**Caldesmon 1 (CALD1) in Macaca mulatta**

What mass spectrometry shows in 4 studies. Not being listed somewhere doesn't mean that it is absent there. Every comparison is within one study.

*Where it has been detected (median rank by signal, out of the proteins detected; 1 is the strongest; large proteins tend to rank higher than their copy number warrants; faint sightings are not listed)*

- thyroid gland  no. 300 of 5000 (1 study)
- adrenal gland  no. 370 of 7100 (1 study)
- lung  no. 480 of 6200 (1 study)
- skin of back  no. 570 of 5300 (1 study)
- facial skin  no. 520 of 3400 (1 study)
- liver  no. 710 of 4900 (1 study)
- fallopian tube  no. 960 of 6400 (1 study)
- pituitary gland  no. 1200 of 7200 (1 study)
- thymus  no. 1200 of 6800 (1 study)
- entorhinal cortex  no. 680 of 1300 (1 study)
- heart  no. 1100 of 3300 (1 study)
- skeletal muscle  no. 980 of 2000 (1 study)
- spleen  no. 2000 of 6400 (1 study)
- hippocampus  no. 1900 of 5800 (1 study)
- supramarginal gyrus  no. 2200 of 6200 (1 study)
- hypothalamus  no. 2400 of 6100 (1 study)
- frontal pole  no. 2700 of 6000 (1 study)
- superior temporal gyrus  no. 2800 of 6000 (1 study)
- femoral vein  no. 2200 of 3300 (1 study)
- uterus  no. 3000 of 4800 (1 study)

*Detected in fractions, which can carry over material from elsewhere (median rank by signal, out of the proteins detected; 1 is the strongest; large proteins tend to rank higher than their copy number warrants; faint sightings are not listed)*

- prefrontal cortex, heat-stable fraction  no. 100 of 1200 (1 study)

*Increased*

- gestation day 110 vs day 85, in albumin-depleted amniotic fluid from pregnant rhesus macaques: 2.3x (n=7)
- gestation day 135 vs day 85, in albumin-depleted amniotic fluid from pregnant rhesus macaques: 1.8x (n=7)